P3H1 – Prolyl 3-hydroxylase 1, Chlorocebus sabaeus

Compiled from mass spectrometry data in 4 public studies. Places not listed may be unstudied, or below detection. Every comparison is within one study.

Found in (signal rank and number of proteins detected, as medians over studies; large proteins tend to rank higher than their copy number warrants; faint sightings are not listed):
- Vero E6 cells (Chlorocebus sabaeus with Severe acute respiratory syndrome coronavirus 2); no. 1400 of 4400 (3 studies, 1400 to 2400)
- COS-7 cells; no. 2200 of 7900 (1 study)
- Vero E6 cells; no. 2000 of 5100 (2 studies, 1300 to 2600)